PC O-18:1_16:1

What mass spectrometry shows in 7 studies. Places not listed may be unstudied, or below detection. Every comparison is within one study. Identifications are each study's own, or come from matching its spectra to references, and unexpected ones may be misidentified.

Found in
1771 cells (Canis lupus familiaris): 1 study
17CM98 cells (Canis lupus familiaris): 1 study
Abram cells (Canis lupus familiaris): 1 study
Angus cells (Canis lupus familiaris): 1 study
Bliley cells (Canis lupus familiaris): 1 study
C2 cells (Canis lupus familiaris): 1 study
CML10C2 cells (Canis lupus familiaris): 1 study
CML6M cells (Canis lupus familiaris): 1 study
CMT12 cells (Canis lupus familiaris): 1 study
CMT27 cells (Canis lupus familiaris): 1 study
CTAC cells (Canis lupus familiaris): 1 study
Cindy-HSA cells (Canis lupus familiaris): 1 study
D17 cells (Canis lupus familiaris): 1 study
DH82 cells (Canis lupus familiaris): 1 study
Den-HSA cells (Canis lupus familiaris): 1 study
Gracie cells (Canis lupus familiaris): 1 study
HMPOS cells (Canis lupus familiaris): 1 study
Jones cells (Canis lupus familiaris): 1 study
Kinsey cells (Canis lupus familiaris): 1 study
McKinley cells (Canis lupus familiaris): 1 study
Moresco cells (Canis lupus familiaris): 1 study
Nike cells (Canis lupus familiaris): 1 study
OS24 cells (Canis lupus familiaris): 1 study
OSA8 cells (Canis lupus familiaris): 1 study
PARKS cells (Canis lupus familiaris): 1 study
SB cells (Canis lupus familiaris): 1 study
STSA-1 cells (Canis lupus familiaris): 1 study
Tyler1 cells (Canis lupus familiaris): 1 study
Tyler2 cells (Canis lupus familiaris): 1 study
Yamane cells (Canis lupus familiaris): 1 study
HEK293 cells (Homo sapiens): 1 study
tongue (Homo sapiens): 1 study
PANC-1 cells (Homo sapiens): 1 study
RCC4 cells (Homo sapiens): 1 study
C2C12 cells (Mus musculus): 1 study
cultured cells (Mycoplasma mycoides): 1 study
optic tectum (Xenopus laevis): 1 study